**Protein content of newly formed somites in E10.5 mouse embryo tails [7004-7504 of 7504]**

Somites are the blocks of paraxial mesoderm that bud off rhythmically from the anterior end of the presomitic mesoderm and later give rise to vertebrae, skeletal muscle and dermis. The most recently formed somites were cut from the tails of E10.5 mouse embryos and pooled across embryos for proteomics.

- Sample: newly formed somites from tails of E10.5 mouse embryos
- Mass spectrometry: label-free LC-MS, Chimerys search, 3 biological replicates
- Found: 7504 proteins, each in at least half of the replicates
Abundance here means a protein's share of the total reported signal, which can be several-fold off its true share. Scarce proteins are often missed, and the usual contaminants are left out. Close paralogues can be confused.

Gene name,Share (ppm),Seen in
Ube2j1,0.82,3/3
Fkrp,0.82,3/3
Znf507,0.82,3/3
Rem2,0.82,3/3
Plekho1,0.82,3/3
Zfp105,0.82,3/3
Prnp,0.81,3/3
Ccnd3,0.81,3/3
Senp5,0.81,3/3
Rab27a,0.81,3/3
2010204K13Rik,0.81,3/3
Cdkn1b,0.81,3/3
Cep89,0.81,3/3
Elk3,0.81,3/3
Prelid1,0.81,3/3
Nat2,0.8,3/3
Cavin3,0.8,3/3
C1galt1,0.8,2/3
Tm2d2,0.8,3/3
Mkrn1,0.8,2/3
Pigh,0.8,3/3
Abcc4,0.8,3/3
Birc2,0.8,3/3
Vtn,0.8,2/3
Znrf1,0.8,3/3
Ing2,0.8,3/3
Maml1,0.8,2/3
Ttc17,0.8,3/3
Thbs3,0.8,3/3
Srl,0.79,3/3
AW554918,0.79,3/3
Zc3hav1,0.79,2/3
Dact1,0.79,3/3
Tgfb1i1,0.79,3/3
Noct,0.79,3/3
Cep83,0.79,3/3
MNCb-2990,0.79,3/3
Efcab7,0.79,3/3
Uqcc4,0.79,3/3
Brca2,0.79,3/3
Kcnab3,0.79,3/3
Moxd1,0.79,3/3
Cplane1,0.79,3/3
Lrig2,0.79,3/3
Psd3,0.78,3/3
Col5a2,0.78,3/3
Zbtb10,0.78,3/3
2900026A02Rik,0.78,3/3
Map3k1,0.78,3/3
Pigq,0.78,3/3
Wdcp,0.78,3/3
Slc15a4,0.78,3/3
Fbxo45,0.78,2/3
Tmem59,0.77,3/3
Taf1c,0.77,3/3
Csnk1g2,0.77,2/3
Tgfbrap1,0.77,3/3
Cpe,0.77,3/3
Slc7a7,0.77,2/3
Dhtkd1,0.77,3/3
Dsc2,0.77,3/3
Znf263,0.77,3/3
Sat2,0.77,3/3
Add2,0.77,3/3
Adam9,0.76,2/3
Ociad2,0.76,3/3
Wdsub1,0.76,2/3
Mysm1,0.76,3/3
Mtcl3,0.76,2/3
Arhgap11a,0.76,3/3
Rexo1,0.76,3/3
Znf655,0.76,2/3
Rufy2,0.75,3/3
Itpkc,0.75,3/3
Akr1c18,0.75,3/3
Mif4gd,0.75,3/3
Qpctl,0.75,3/3
Apba3,0.75,3/3
Foxo1,0.75,3/3
Fancg,0.75,3/3
Mark4,0.75,3/3
Fbxl6,0.75,3/3
Klk1,0.75,3/3
Mpped2,0.75,3/3
Gpr89,0.75,3/3
Frrs1,0.75,3/3
Cenpl,0.74,3/3
Rpusd1,0.74,3/3
Smoc2,0.74,2/3
Urgcp,0.74,2/3
Itga2,0.74,3/3
Tbc1d7,0.74,3/3
Tchp,0.74,2/3
Kif1a,0.73,3/3
Tmem129,0.73,3/3
Itgb1bp1,0.73,2/3
Fam76a,0.73,3/3
Ggt1,0.73,2/3
Snai1,0.73,3/3
Capn7,0.73,3/3
Slc27a1,0.73,3/3
Mageh1,0.73,3/3
Tspyl5,0.72,3/3
Q3UCR6,0.72,3/3
Malt1,0.72,2/3
Sox11,0.72,2/3
Rps6ka6,0.72,3/3
Nudt16,0.72,3/3
Serpina1e,0.72,3/3
Smpd1,0.72,3/3
Abhd4,0.72,3/3
Hdgfl3,0.72,2/3
Alkbh3,0.71,3/3
Axin1,0.71,3/3
Tmem259,0.71,3/3
Snrnp48,0.71,3/3
Hmgxb4,0.71,3/3
Ogfod3,0.71,3/3
Arl6ip1,0.7,2/3
Postn,0.7,2/3
Cmtm7,0.7,3/3
Cyth3,0.7,3/3
Cox10,0.7,3/3
Slc25a23,0.7,2/3
Ttpal,0.7,3/3
Bcorl1,0.7,3/3
Znf414,0.7,3/3
Pacrgl,0.7,3/3
Cdin1,0.69,3/3
Ksr1,0.69,3/3
Hltf,0.69,2/3
Acd,0.69,3/3
Atxn1l,0.69,3/3
Foxd1,0.69,2/3
Dtnb,0.69,3/3
Rft1,0.68,3/3
Accs,0.68,3/3
Serinc5,0.68,2/3
Ermard,0.68,3/3
Cldn12,0.68,3/3
Mast4,0.68,3/3
Cenpi,0.68,3/3
Slc46a1,0.67,3/3
Rad1,0.67,3/3
Cnrip1,0.67,3/3
Thnsl2,0.66,2/3
Lysmd1,0.66,3/3
Oma1,0.66,3/3
Pomgnt1,0.66,3/3
Rps6kc1,0.66,3/3
Ssbp2,0.66,3/3
Sox6,0.66,3/3
Gatm,0.66,3/3
Hook2,0.66,2/3
Hdac10,0.66,3/3
Arhgap24,0.66,3/3
Mospd1,0.65,3/3
Hrg,0.65,2/3
Smpdl3a,0.65,3/3
Zfp397,0.65,3/3
Copz2,0.65,3/3
Gprc5a,0.65,2/3
Aktip,0.65,2/3
Mettl18,0.65,3/3
Borcs6,0.65,3/3
Nap1l5,0.64,2/3
Zcchc17,0.64,3/3
Fhdc1,0.64,3/3
Haspin,0.64,3/3
Arhgef10l,0.64,3/3
Stk11ip,0.64,3/3
Rab3il1,0.64,2/3
Zmynd19,0.63,3/3
AW146154,0.63,3/3
Znf654,0.63,3/3
Gm28778,0.63,2/3
Tead3,0.63,3/3
Akr1c13,0.63,3/3
Tnk2,0.62,3/3
Bmp2k,0.62,3/3
Arhgef5,0.62,3/3
Zfp383,0.62,2/3
Cdc25c,0.62,3/3
Klhdc10,0.62,3/3
Etv4,0.62,3/3
Ccdc32,0.62,2/3
Pyroxd1,0.62,3/3
Dpy19l3,0.62,3/3
B4galt3,0.62,3/3
Smo,0.62,3/3
Maml3,0.61,3/3
Gdf1,0.61,3/3
Alkbh4,0.61,3/3
OTTMUSPWKG00059374,0.61,2/3
Phactr2,0.61,3/3
St3gal5,0.61,3/3
Rftn2,0.61,3/3
Bcl7b,0.6,3/3
Scrn3,0.6,3/3
Steap2,0.6,3/3
Spin4,0.6,3/3
Mcrip2,0.6,3/3
Taok3,0.6,3/3
Zfp580,0.6,3/3
Aff4,0.6,2/3
Capn15,0.6,2/3
Tmem185b,0.59,3/3
Donson,0.59,3/3
Alg1,0.59,3/3
Abhd5,0.59,3/3
Hycc1,0.59,3/3
Rhbdf1,0.59,3/3
Nefl,0.59,2/3
Znf131,0.59,2/3
Gpsm2,0.59,2/3
Glmp,0.58,2/3
Wdr47,0.58,3/3
Idua,0.58,3/3
Mettl21A,0.58,3/3
Ubxn2b,0.58,3/3
Katnbl1,0.57,3/3
Eps8l2,0.57,2/3
Bloc1s6,0.57,2/3
Padi2,0.57,3/3
Gli2,0.57,3/3
Bbip1,0.57,3/3
Znf496,0.57,3/3
Q8K207,0.57,3/3
Snrnp35,0.56,3/3
Dmac2,0.56,3/3
Cep44,0.56,2/3
Tet3,0.56,3/3
Pla2g7,0.56,3/3
Gstt2,0.56,3/3
Fam120c,0.56,3/3
Fam104a,0.56,3/3
Pi4k2b,0.56,3/3
Rgs10,0.56,3/3
Spry4,0.56,2/3
Afap1,0.55,3/3
Tada2a,0.55,3/3
Mtmr1,0.55,3/3
Chd9,0.55,2/3
Irf2,0.55,2/3
Ilrun,0.55,2/3
Setmar,0.55,3/3
Zrsr1,0.54,2/3
Colgalt2,0.54,3/3
Rnf149,0.54,3/3
Cdyl2,0.54,3/3
Znf628,0.54,2/3
Lnx2,0.54,2/3
Rbm18,0.54,2/3
Ighv1-31,0.54,2/3
Hsd3b6,0.54,3/3
Dcaf4,0.53,3/3
Bbs2,0.53,3/3
Wnt6,0.53,3/3
Inpp4a,0.53,3/3
Vamp5,0.53,3/3
Zfp512b,0.53,3/3
Otub2,0.53,2/3
Xpc,0.52,3/3
Scap,0.52,3/3
Tbc1d16,0.52,3/3
Zdhhc6,0.52,3/3
Polg2,0.52,2/3
Kptn,0.52,3/3
Cenpm,0.52,3/3
Sidt2,0.52,3/3
Dgke,0.52,3/3
Atg13,0.52,2/3
Zc3h10,0.52,3/3
Tex264,0.51,3/3
Pgam2,0.51,2/3
Snx33,0.51,3/3
Mon1b,0.51,3/3
Clec16a,0.51,3/3
Fut10,0.51,3/3
Cdk19,0.51,3/3
Lrsam1,0.51,3/3
Rnft1,0.51,2/3
Tmem41a,0.5,3/3
Atg9a,0.5,3/3
Armc5,0.5,3/3
Dmd,0.5,3/3
Tab3,0.5,2/3
Foxo3,0.5,2/3
Rab30,0.5,3/3
Trim36,0.5,2/3
Ddr1,0.5,3/3
Stim1,0.5,3/3
Jag1,0.5,2/3
Rmnd1,0.49,3/3
Kank4,0.49,3/3
Clcn6,0.49,3/3
Crat,0.49,3/3
Zfp809,0.49,3/3
Serping1,0.49,3/3
Nr3c1,0.49,3/3
Sik2,0.49,3/3
Cda,0.49,3/3
Ahi1,0.49,2/3
Rpl13-ps3,0.48,2/3
Hopx,0.48,3/3
Cep162,0.48,2/3
Rfx7,0.47,3/3
Q61782,0.47,2/3
Abraxas1,0.47,2/3
Tns2,0.47,3/3
Zmat5,0.47,3/3
Mks1,0.47,3/3
Dpagt1,0.47,3/3
Chst15,0.46,2/3
Sars1,0.46,3/3
Cep152,0.46,3/3
Crtc1,0.46,2/3
Foxo4,0.46,2/3
Arf2,0.46,2/3
Zfp101,0.46,3/3
Asxl2,0.45,3/3
Slc38a3,0.45,3/3
Foxn3,0.45,3/3
C2cd2,0.45,2/3
Nfib,0.45,3/3
Trit1,0.45,3/3
BC094435,0.45,3/3
Pycard,0.45,3/3
Tnfrsf19,0.45,2/3
Ca4,0.45,2/3
Sfxn5,0.44,2/3
Camkk2,0.44,2/3
Hps5,0.44,3/3
Dusp19,0.44,2/3
Calb2,0.44,2/3
Ddi1,0.43,2/3
Trappc14,0.43,3/3
Znf8,0.43,3/3
Usp6nl,0.43,2/3
Iftap,0.43,2/3
Megf6,0.43,3/3
Fnip1,0.43,3/3
Tpst2,0.42,3/3
Ppm1l,0.42,2/3
Dpp4,0.42,2/3
Tdrkh,0.42,3/3
Rnf4,0.42,2/3
Ccne1,0.41,3/3
Aste1,0.41,3/3
Nkx3-1,0.41,2/3
D2hgdh,0.41,2/3
Hyi,0.41,3/3
Cox20,0.41,2/3
Ndst2,0.41,3/3
Vav3,0.4,2/3
Atp23,0.4,3/3
Eef2kmt,0.4,3/3
Sox13,0.4,3/3
Pgk2,0.4,3/3
Mthfd2l,0.4,3/3
Lcor,0.4,2/3
Slit2,0.4,3/3
Trmt13,0.4,3/3
Gnb1l,0.4,2/3
Cacnb3,0.4,3/3
Hoxd8,0.4,3/3
Thnsl1,0.4,3/3
Tatdn2,0.39,2/3
Ero1b,0.39,3/3
Cryzl2,0.39,3/3
Sdc4,0.39,2/3
Pgap4,0.39,2/3
Atf6b,0.39,3/3
Sqor,0.39,2/3
Snta1,0.39,3/3
Zfp866,0.39,3/3
Recql4,0.39,3/3
Sec11c,0.38,2/3
Nemp1,0.38,2/3
Ap5s1,0.38,3/3
Gpr180,0.38,3/3
Stom,0.38,2/3
Tnrc18,0.37,2/3
Zfp62,0.37,2/3
Trpm7,0.37,3/3
Dcaf10,0.37,2/3
Cbx8,0.37,2/3
Cep72,0.37,2/3
Cdca4,0.37,3/3
Rgs19,0.37,2/3
Igh,0.37,2/3
Sh3gl2,0.37,3/3
Garem1,0.36,2/3
Nckap5l,0.36,3/3
Arhgap42,0.36,2/3
Def8,0.36,2/3
Vmp1,0.36,2/3
Rel,0.35,3/3
Inhca,0.35,3/3
Dhx34,0.35,2/3
Pcsk5,0.35,2/3
Tmem231,0.35,2/3
Sft2d2,0.35,3/3
Oplah,0.35,2/3
Xirp2,0.34,2/3
Gstt3,0.34,3/3
Srek1ip1,0.34,2/3
Ccdc71,0.34,3/3
Antkmt,0.34,3/3
Ing1,0.34,3/3
Stk35,0.34,3/3
Orm1,0.34,2/3
Antxr2,0.34,2/3
Fgd5,0.34,2/3
Tmem67,0.34,2/3
Trerf1,0.33,2/3
Snrk,0.33,2/3
Inf2,0.33,3/3
Dock4,0.33,3/3
Pla2g6,0.33,2/3
LTO1,0.33,3/3
Zfpm1,0.33,2/3
Zfp113,0.32,3/3
Acot2,0.32,3/3
Crls1,0.32,2/3
Plekha8,0.32,3/3
Bok,0.32,3/3
Rxylt1,0.32,2/3
Mettl25,0.31,3/3
Shkbp1,0.31,2/3
Lrp6,0.31,2/3
Bfar,0.31,2/3
Faap20,0.31,3/3
Actn3,0.31,2/3
Dot1l,0.3,3/3
Apoh,0.3,2/3
Abcd4,0.3,2/3
Wwox,0.3,2/3
Aplnr,0.3,3/3
Borcs5,0.3,2/3
Cryl1,0.29,2/3
Atp2b4,0.29,3/3
S1pr1,0.29,3/3
Kctd6,0.29,3/3
Esco2,0.29,2/3
C9orf72,0.29,2/3
Zfp970,0.29,3/3
Gprasp2,0.28,3/3
Kalrn,0.28,3/3
Tk2,0.28,2/3
B3gnt7,0.28,2/3
Togaram1,0.28,2/3
Eeig1,0.27,2/3
Ccdc15,0.27,2/3
Rnf170,0.27,3/3
Slc30a1,0.27,2/3
H2-Q4,0.27,2/3
Rgl2,0.27,2/3
Ino80,0.26,2/3
Aspg,0.26,2/3
Orai1,0.26,2/3
Tfpi,0.26,2/3
Sash1,0.26,3/3
Rnf123,0.26,2/3
Zfp407,0.26,3/3
Mppe1,0.26,2/3
Cyp4f16,0.26,2/3
Sh3bp2,0.25,2/3
Szt2,0.25,2/3
Coa8,0.24,2/3
Prkx,0.24,2/3
Slc12a6,0.24,2/3
H2-Q10,0.23,2/3
Phka2,0.23,3/3
Mtrf1l,0.23,2/3
Sdsl,0.23,2/3
Zfp275,0.23,2/3
Rev3l,0.22,2/3
Ppp1r37,0.22,2/3
Fndc3b,0.22,2/3
L3hypdh,0.22,2/3
CYTOHESIN-1,0.21,2/3
Zfp84,0.21,3/3
Plcxd3,0.21,2/3
Adamtsl2,0.19,3/3
Dip2c,0.18,2/3
Tmem47,0.18,3/3
Tatdn3,0.18,2/3
Usp32,0.17,2/3
Nos3,0.17,2/3
Evpl,0.16,2/3
Wnt3a,0.16,2/3
Secisbp2l,0.14,2/3
Mt3,0.14,3/3
Bard1,0.14,2/3
Col4a5,0.12,2/3
Simc1,0.12,3/3
Plekha2,0.12,2/3
Pde1c,0.11,2/3
Zfp433,0.1,3/3
Camkv,0.076,2/3